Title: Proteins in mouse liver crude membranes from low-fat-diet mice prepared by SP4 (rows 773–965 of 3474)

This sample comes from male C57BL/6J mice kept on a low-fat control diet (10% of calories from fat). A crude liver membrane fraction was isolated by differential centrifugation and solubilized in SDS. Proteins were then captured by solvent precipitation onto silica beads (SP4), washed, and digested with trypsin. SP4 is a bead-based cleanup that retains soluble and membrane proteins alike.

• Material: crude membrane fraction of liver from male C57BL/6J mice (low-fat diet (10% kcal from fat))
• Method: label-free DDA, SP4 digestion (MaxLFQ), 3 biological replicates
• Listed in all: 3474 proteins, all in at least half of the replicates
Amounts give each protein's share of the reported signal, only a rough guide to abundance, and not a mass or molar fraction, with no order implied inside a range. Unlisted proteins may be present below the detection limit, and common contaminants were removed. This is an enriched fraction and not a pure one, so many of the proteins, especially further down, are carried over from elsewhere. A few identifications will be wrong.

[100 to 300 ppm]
• Aars1 – Alanine--tRNA ligase, cytoplasmic [Q8BGQ7]  known location: cytoplasm and nucleus
• Acadsb – Short/branched chain specific acyl-CoA dehydrogenase, mitochondrial [Q9DBL1]  known location: mitochondrion
• Acbd5 – Acyl-CoA-binding domain-containing protein 5 [Q5XG73]  known location: peroxisome
• Acsm5 – Acyl-coenzyme A synthetase ACSM5, mitochondrial [Q8BGA8]  known location: mitochondrion
• Actn1 – Alpha-actinin-1 [Q7TPR4]  known location: cytoplasm and cytoskeleton
• Actr2 – Actin-related protein 2 [P61161]  known location: cytoplasm and cytoskeleton
• Actr3 – Actin-related protein 3 [Q99JY9]  known location: cytoplasm and cytoskeleton
• Acy3 – N-acyl-aromatic-L-amino acid amidohydrolase (carboxylate-forming) [Q91XE4]  known location: apical cell membrane and cytoplasm
• Ahsg – Alpha-2-HS-glycoprotein [P29699]  known location: secreted
• Anp32a – Acidic leucine-rich nuclear phosphoprotein 32 family member A [O35381]  known location: nucleus and cytoplasm
• Anxa4 – Annexin A4 [P97429]  known location: zymogen granule membrane
• Anxa7 – Annexin A7 [Q07076]
• Ap2a2 – AP-2 complex subunit alpha-2 [P17427]  known location: cell membrane and membrane
• Ap2m1 – AP-2 complex subunit mu [P84091]  known location: cell membrane and membrane
• Apool – MICOS complex subunit Mic27 [Q78IK4]  known location: mitochondrion
• Aqp1 – Aquaporin-1 [Q02013]  known location: cell membrane
• Arcn1 – Coatomer subunit delta [Q5XJY5]  known location: cytoplasm and Golgi
• Arpc3 – Actin-related protein 2/3 complex subunit 3 [Q9JM76]  known location: cytoplasm and cytoskeleton
• Arpc4 – Actin-related protein 2/3 complex subunit 4 [P59999]  known location: cytoplasm and cytoskeleton
• Atl3 – Atlastin-3 [Q91YH5]  known location: endoplasmic reticulum
• Atp11c – Phospholipid-transporting ATPase 11C [Q9QZW0]  known location: cell membrane and endoplasmic reticulum
• Bpnt1 – 3'(2'),5'-bisphosphate nucleotidase 1 [Q9Z0S1]
• Btf3 – Transcription factor BTF3 [Q64152]  known location: cytoplasm and nucleus
• Btf3l4 – Transcription factor BTF3 homolog 4 [Q9CQH7]
• Ca2 – Carbonic anhydrase 2 [P00920]  known location: cytoplasm and cell membrane
• Camk2d – Calcium/calmodulin-dependent protein kinase type II subunit delta [Q6PHZ2]  known location: cell membrane and sarcolemma
• Cap1 – Adenylyl cyclase-associated protein 1 [P40124]  known location: cell membrane
• Caprin1 – Caprin-1 [Q60865]  known location: cytoplasm and cytoplasmic ribonucleoprotein granule
• Capzb – F-actin-capping protein subunit beta [P47757]  known location: cytoplasm and cytoskeleton
• Cbr4 – 3-oxoacyl-[acyl-carrier-protein] reductase [Q91VT4]  known location: mitochondrion
• Cep350 – Centrosome-associated protein 350 [E9Q309]  known location: cytoplasm and cytoskeleton
• Cers2 – Ceramide synthase 2 [Q924Z4]  known location: endoplasmic reticulum
• Clpp – ATP-dependent Clp protease proteolytic subunit, mitochondrial [O88696]  known location: mitochondrion
• Clta – Clathrin light chain A [O08585]  known location: cytoplasmic vesicle membrane and membrane
• Clybl – Citramalyl-CoA lyase, mitochondrial [Q8R4N0]  known location: mitochondrion
• Cmbl – Carboxymethylenebutenolidase homolog [Q8R1G2]  known location: cytoplasm and cytosol
• Cnpy2 – Protein canopy homolog 2 [Q9QXT0]  known location: endoplasmic reticulum
• Copb2 – Coatomer subunit beta' [O55029]  known location: cytoplasm and cytosol
• Copg1 – Coatomer subunit gamma-1 [Q9QZE5]  known location: cytoplasm and cytosol
• Copz1 – Coatomer subunit zeta-1 [P61924]  known location: cytoplasm and Golgi
• Cpox – Oxygen-dependent coproporphyrinogen-III oxidase, mitochondrial [P36552]  known location: mitochondrion
• Ctsa – Lysosomal protective protein [P16675]  known location: lysosome
• Ctsh – Pro-cathepsin H [P49935]  known location: lysosome
• Cyp1a2 – Cytochrome P450 1A2 [P00186]  known location: endoplasmic reticulum and microsome membrane
• Cyp2a5 – Cytochrome P450 2A5 [P20852]  known location: endoplasmic reticulum and microsome membrane
• Cyp2c37 – Cytochrome P450 2C37 [P56654]  known location: endoplasmic reticulum and microsome membrane
• Cyp2c40 – Cytochrome P450 2C40 [P56657]  known location: endoplasmic reticulum and microsome membrane
• Cyp2d11 – Cytochrome P450 2D11 [P24457]  known location: endoplasmic reticulum and microsome membrane
• Cyp3a13 – Cytochrome P450 3A13 [Q64464]  known location: endoplasmic reticulum and microsome membrane
• Dcxr – L-xylulose reductase [Q91X52]  known location: membrane and apical cell membrane
• Ddx3x – ATP-dependent RNA helicase DDX3X [Q62167]  known location: cell membrane and nucleus
• Ddx5 – Probable ATP-dependent RNA helicase DDX5 [Q61656]  known location: nucleus and nucleolus
• Dnaja1 – DnaJ homolog subfamily A member 1 [P63037]  known location: membrane and cytoplasm
• Dnajc3 – DnaJ homolog subfamily C member 3 [Q91YW3]  known location: endoplasmic reticulum
• Dpyd – Dihydropyrimidine dehydrogenase [NADP(+)] [Q8CHR6]  known location: cytoplasm
• Eif1 – Eukaryotic translation initiation factor 1 [P48024]  known location: cytoplasm
• Eif4a2 – Eukaryotic initiation factor 4A-II [P10630]
• Elovl2 – Very long chain fatty acid elongase 2 [Q9JLJ4]  known location: endoplasmic reticulum
• Entpd5 – Ectonucleoside triphosphate diphosphohydrolase 5 [Q9WUZ9]  known location: endoplasmic reticulum and secreted
• Epm2aip1 – EPM2A-interacting protein 1 [Q8VEH5]  known location: endoplasmic reticulum
• Ethe1 – Persulfide dioxygenase ETHE1, mitochondrial [Q9DCM0]  known location: cytoplasm and nucleus
• Faah – Fatty-acid amide hydrolase 1 [O08914]  known location: endoplasmic reticulum and Golgi
• Fabp4 – Fatty acid-binding protein, adipocyte [P04117]  known location: cytoplasm and nucleus
• Fads1 – Acyl-CoA (8-3)-desaturase [Q920L1]  known location: endoplasmic reticulum and mitochondrion
• Fads2 – Acyl-CoA 6-desaturase [Q9Z0R9]  known location: endoplasmic reticulum
• Fam162a – Protein FAM162A [Q9D6U8]  known location: mitochondrion
• Fech – Ferrochelatase, mitochondrial [P22315]  known location: mitochondrion
• Fgb – Fibrinogen beta chain [Q8K0E8]  known location: secreted
• Fkbp1a – Peptidyl-prolyl cis-trans isomerase FKBP1A [P26883]  known location: cytoplasm and cytosol
• G6pc1 – Glucose-6-phosphatase catalytic subunit 1 [P35576]  known location: endoplasmic reticulum
• Ganab – Neutral alpha-glucosidase AB [Q8BHN3]  known location: endoplasmic reticulum and Golgi
• Gc – Vitamin D-binding protein [P21614]  known location: secreted
• Gcat – 2-amino-3-ketobutyrate coenzyme A ligase, mitochondrial [O88986]  known location: mitochondrion and nucleus
• Gckr – Glucokinase regulatory protein [Q91X44]  known location: cytoplasm and nucleus
• Gclm – Glutamate--cysteine ligase regulatory subunit [O09172]
• Gimap4 – GTPase IMAP family member 4 [Q99JY3]  known location: cytoplasm and cytosol
• Gldc – Glycine dehydrogenase (decarboxylating), mitochondrial [Q91W43]  known location: mitochondrion
• Glrx5 – Glutaredoxin-related protein 5, mitochondrial [Q80Y14]  known location: mitochondrion
• Gls2 – Glutaminase liver isoform, mitochondrial [Q571F8]  known location: mitochondrion
• Glyctk – Glycerate kinase [Q8QZY2]  known location: cytoplasm
• Gnb1 – Guanine nucleotide-binding protein G(I)/G(S)/G(T) subunit beta-1 [P62874]
• Gnb2 – Guanine nucleotide-binding protein G(I)/G(S)/G(T) subunit beta-2 [P62880]  known location: cytoplasm and perinuclear region
• Grn – Progranulin [P28798]  known location: secreted and lysosome
• Gss – Glutathione synthetase [P51855]
• Gstt2 – Glutathione S-transferase theta-2 [Q61133]  known location: cytoplasm and cytosol
• H2-K1 – H-2 class I histocompatibility antigen, K-B alpha chain [P01901]  known location: membrane
• H2ac21 – Histone H2A type 2-B [Q64522]  known location: nucleus and chromosome
• H6pd – GDH/6PGL endoplasmic bifunctional protein [Q8CFX1]  known location: endoplasmic reticulum
• Hacd3 – Very-long-chain (3R)-3-hydroxyacyl-CoA dehydratase 3 [Q8K2C9]  known location: endoplasmic reticulum
• Hdgf – Hepatoma-derived growth factor [P51859]  known location: nucleus and cytoplasm
• Hebp1 – Heme-binding protein 1 [Q9R257]  known location: cytoplasm
• Hnrnph2 – Heterogeneous nuclear ribonucleoprotein H2 [P70333]  known location: nucleus and nucleoplasm
• Hnrnpm – Heterogeneous nuclear ribonucleoprotein M [Q9D0E1]  known location: nucleus
• Hpx – Hemopexin [Q91X72]  known location: secreted
• Hsd17b2 – Estradiol 17-beta-dehydrogenase 2 [P51658]  known location: endoplasmic reticulum
• Hsd17b6 – 17-beta-hydroxysteroid dehydrogenase type 6 [Q9R092]  known location: microsome membrane and early endosome membrane
• Hsd3b3 – 3 beta-hydroxysteroid dehydrogenase/Delta 5-->4-isomerase type 3 [P26150]  known location: endoplasmic reticulum and mitochondrion
• Hsd3b5 – NADPH-dependent 3-keto-steroid reductase Hsd3b5 [Q61694]  known location: endoplasmic reticulum and mitochondrion
• Hspb1 – Heat shock protein beta-1 [P14602]  known location: cytoplasm and nucleus
• Idh3a – Isocitrate dehydrogenase [NAD] subunit alpha, mitochondrial [Q9D6R2]  known location: mitochondrion
• Iqgap2 – Ras GTPase-activating-like protein IQGAP2 [Q3UQ44]
• Isoc1 – Isochorismatase domain-containing protein 1 [Q91V64]
• Iyd – Iodotyrosine deiodinase 1 [Q9DCX8]  known location: cell membrane and cytoplasmic vesicle membrane
• Kars1 – Lysine--tRNA ligase [Q99MN1]  known location: cytoplasm and cytosol
• Kgd4 – Alpha-ketoglutarate dehydrogenase component 4 [Q9CQX8]  known location: mitochondrion
• Lactb – Serine beta-lactamase-like protein LACTB, mitochondrial [Q9EP89]  known location: mitochondrion
• Letm1 – Mitochondrial proton/calcium exchanger protein [Q9Z2I0]  known location: mitochondrion
• Mccc2 – Methylcrotonoyl-CoA carboxylase beta chain, mitochondrial [Q3ULD5]  known location: mitochondrion
• Mgll – Monoglyceride lipase [O35678]  known location: cytoplasm and cytosol
• Mlec – Malectin [Q6ZQI3]  known location: endoplasmic reticulum
• Mmut – Methylmalonyl-CoA mutase, mitochondrial [P16332]  known location: mitochondrion and cytoplasm
• Mocs3 – Adenylyltransferase and sulfurtransferase MOCS3 [A2BDX3]  known location: cytoplasm and cytosol
• Mogs – Mannosyl-oligosaccharide glucosidase [Q80UM7]  known location: endoplasmic reticulum
• Mpst – 3-mercaptopyruvate sulfurtransferase [Q99J99]  known location: cytoplasm and mitochondrion
• Mrpl12 – Large ribosomal subunit protein bL12m [Q9DB15]  known location: mitochondrion
• Mtatp8 – ATP synthase F(0) complex subunit 8 [P03930]  known location: mitochondrion
• Mup3 – Major urinary protein 3 [P04939]  known location: secreted
• Mvp – Major vault protein [Q9EQK5]  known location: cytoplasm and nucleus
• Mydgf – Myeloid-derived growth factor [Q9CPT4]  known location: secreted and endoplasmic reticulum
• Myl11 – Myosin regulatory light chain 11 [P97457]
• Nadk2 – NAD kinase 2, mitochondrial [Q8C5H8]  known location: mitochondrion
• Naprt – Nicotinate phosphoribosyltransferase [Q8CC86]  known location: cytoplasm and cytosol
• Nat8f2 – N-acetyltransferase family 8 member 2 [Q8CHQ9]  known location: membrane
• Ncl – Nucleolin [P09405]  known location: nucleus and nucleolus
• Ndufa11 – NADH dehydrogenase [ubiquinone] 1 alpha subcomplex subunit 11 [Q9D8B4]  known location: mitochondrion
• Ndufb1 – NADH dehydrogenase [ubiquinone] 1 beta subcomplex subunit 1 [P0DN34]  known location: mitochondrion
• Ndufb6 – NADH dehydrogenase [ubiquinone] 1 beta subcomplex subunit 6 [Q3UIU2]  known location: mitochondrion
• Nipsnap3b – Protein NipSnap homolog 3B [Q9CQE1]  known location: cytoplasm and cytosol
• Nomo1 – BOS complex subunit NOMO1 [Q6GQT9]  known location: endoplasmic reticulum
• Nucb1 – Nucleobindin-1 [Q02819]  known location: Golgi and cytoplasm
• Nudt12 – NAD-capped RNA hydrolase NUDT12 [Q9DCN1]  known location: cytoplasm and peroxisome
• P01843 – Ig lambda-1 chain C region
• Pdzk1 – Na(+)/H(+) exchange regulatory cofactor NHE-RF3 [Q9JIL4]  known location: membrane and cell membrane
• Pgd – 6-phosphogluconate dehydrogenase, decarboxylating [Q9DCD0]  known location: cytoplasm
• Pgls – 6-phosphogluconolactonase [Q9CQ60]  known location: cytoplasm
• Plec – Plectin [Q9QXS1]  known location: cytoplasm and cytoskeleton
• Pls3 – Plastin-3 [Q99K51]  known location: cytoplasm
• Pm20d1 – N-fatty-acyl-amino acid synthase/hydrolase PM20D1 [Q8C165]  known location: secreted
• Ppp2r1a – Serine/threonine-protein phosphatase 2A 65 kDa regulatory subunit A alpha isoform [Q76MZ3]  known location: cytoplasm and nucleus
• Prpsap1 – Phosphoribosyl pyrophosphate synthase-associated protein 1 [Q9D0M1]
• Psmb5 – Proteasome subunit beta type-5 [O55234]  known location: cytoplasm and nucleus
• Psmd1 – 26S proteasome non-ATPase regulatory subunit 1 [Q3TXS7]
• Psmd13 – 26S proteasome non-ATPase regulatory subunit 13 [Q9WVJ2]
• Psmd3 – 26S proteasome non-ATPase regulatory subunit 3 [P14685]
• Psmd6 – 26S proteasome non-ATPase regulatory subunit 6 [Q99JI4]
• Pter – N-acetyltaurine hydrolase [Q60866]  known location: cytoplasm and cytosol
• Ptges3 – Prostaglandin E synthase 3 [Q9R0Q7]  known location: cytoplasm
• Rab14 – Ras-related protein Rab-14 [Q91V41]  known location: recycling endosome and early endosome membrane
• Rab7a – Ras-related protein Rab-7a [P51150]  known location: cytoplasmic vesicle and phagosome membrane
• Rap1b – Ras-related protein Rap-1b [Q99JI6]  known location: cell membrane and cytoplasm
• Rars1 – Arginine--tRNA ligase, cytoplasmic [Q9D0I9]  known location: cytoplasm and cytosol
• Rdh11 – Retinol dehydrogenase 11 [Q9QYF1]  known location: endoplasmic reticulum
• Rmdn3 – Regulator of microtubule dynamics protein 3 [Q3UJU9]  known location: mitochondrion and cytoplasm
• Rnh1 – Ribonuclease inhibitor [Q91VI7]  known location: cytoplasm and nucleus
• Rpusd3 – Mitochondrial mRNA pseudouridine synthase Rpusd3 [Q14AI6]  known location: mitochondrion
• Sacm1l – Phosphatidylinositol-3-phosphatase SAC1 [Q9EP69]  known location: endoplasmic reticulum and Golgi
• Samm50 – Sorting and assembly machinery component 50 homolog [Q8BGH2]  known location: mitochondrion and cytoplasm
• Scarb2 – Lysosome membrane protein 2 [O35114]  known location: lysosome
• Sdhc – Succinate dehydrogenase cytochrome b560 subunit, mitochondrial [Q9CZB0]  known location: mitochondrion
• Sec13 – Protein SEC13 homolog [Q9D1M0]  known location: cytoplasmic vesicle and copii-coated vesicle membrane
• Sec22b – Vesicle-trafficking protein SEC22b [O08547]  known location: endoplasmic reticulum and Golgi
• Sec23a – Protein transport protein Sec23A [Q01405]  known location: cytoplasmic vesicle and copii-coated vesicle membrane
• Sec61g – Protein transport protein Sec61 subunit gamma [P60060]  known location: endoplasmic reticulum
• Septin7 – Septin-7 [O55131]  known location: cytoplasm and chromosome
• Serpina1a – Alpha-1-antitrypsin 1-1 [P07758]  known location: secreted
• Sfpq – Splicing factor, proline- and glutamine-rich [Q8VIJ6]  known location: nucleus and cytoplasm
• Sh3gl1 – Endophilin-A2 [Q62419]  known location: cytoplasm and early endosome membrane
• Slc38a3 – Sodium-coupled neutral amino acid transporter 3 [Q9DCP2]  known location: cell membrane and basolateral cell membrane
• Snrpd3 – Small nuclear ribonucleoprotein Sm D3 [P62320]  known location: cytoplasm and cytosol
• Snrpg – Small nuclear ribonucleoprotein G [P62309]  known location: cytoplasm and cytosol
• Snx3 – Sorting nexin-3 [O70492]  known location: early endosome and cytoplasmic vesicle
• Srsf3 – Serine/arginine-rich splicing factor 3 [P84104]  known location: nucleus and cytoplasm
• Ssr3 – Translocon-associated protein subunit gamma [Q9DCF9]  known location: endoplasmic reticulum
• St13 – Hsc70-interacting protein [Q99L47]  known location: cytoplasm
• Stom – Stomatin [P54116]  known location: cell membrane and cytoplasm
• Syncrip – Heterogeneous nuclear ribonucleoprotein Q [Q7TMK9]  known location: nucleus and nucleoplasm
• Tars1 – Threonine--tRNA ligase 1, cytoplasmic [Q9D0R2]  known location: cytoplasm
• Tdo2 – Tryptophan 2,3-dioxygenase [P48776]
• Timm8a1 – Mitochondrial import inner membrane translocase subunit Tim8 A [Q9WVA2]  known location: mitochondrion
• Tmem126a – Transmembrane protein 126A [Q9D8Y1]  known location: mitochondrion
• Tmem19 – Transmembrane protein 19 [Q91W52]  known location: membrane
• Tmem30a – Cell cycle control protein 50A [Q8VEK0]  known location: membrane and cell membrane
• Tomm22 – Mitochondrial import receptor subunit TOM22 homolog [Q9CPQ3]  known location: mitochondrion
• Tomm70 – Mitochondrial import receptor subunit TOM70 [Q9CZW5]  known location: mitochondrion
• Tpm3 – Tropomyosin alpha-3 chain [P21107]  known location: cytoplasm and cytoskeleton
• Trap1 – Heat shock protein 75 kDa, mitochondrial [Q9CQN1]  known location: mitochondrion
• Ttc38 – Tetratricopeptide repeat protein 38 [A3KMP2]
• Ube2l3 – Ubiquitin-conjugating enzyme E2 L3 [P68037]  known location: nucleus and cytoplasm
• Wdr1 – WD repeat-containing protein 1 [O88342]  known location: cytoplasm and cytoskeleton
• Xylb – Xylulose kinase [Q3TNA1]
• Ybx1 – Y-box-binding protein 1 [P62960]  known location: cytoplasm and nucleus
• Ywhab – 14-3-3 protein beta/alpha [Q9CQV8]  known location: cytoplasm and melanosome
• Ywhaq – 14-3-3 protein theta [P68254]  known location: cytoplasm